PDK2, Protein-serine/threonine kinase, Sus scrofa

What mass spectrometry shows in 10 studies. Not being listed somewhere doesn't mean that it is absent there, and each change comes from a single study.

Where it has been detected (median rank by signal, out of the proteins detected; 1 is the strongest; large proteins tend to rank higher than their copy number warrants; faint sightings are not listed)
- kidney; #1000 of 3300 (1 study)
- cerebral cortex; #1300 of 4600 (1 study)
- caudate nucleus; #1500 of 5100 (1 study)
- left atrium; #1500 of 5200 (1 study)
- right ventricle; #1500 of 5000 (1 study)
- right atrium; #1600 of 5200 (1 study)
- left ventricle; #1800 of 5000 (1 study)
- heart left ventricle; #1500 of 3500 (1 study)
- heart; #1300 of 2400 (1 study)
- stomach pylorus; #1800 of 3000 (1 study)
- skeletal muscle; #1900 of 3000 (1 study)
- longissimus dorsi muscle; #2600 of 5100 (1 study)
- pituitary gland; #3500 of 6400 (1 study)

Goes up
- born to hyperglycemic mothers vs born to normoglycemic mothers, in liver of 3-day-old wild-type piglets: 2× (n=9)

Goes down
- Duchenne muscular dystrophy model (DMD exon 52 deletion) vs wild type, in skeletal muscle (tibialis cranialis) of 3.5-month-old pigs: 1.7× (n=3)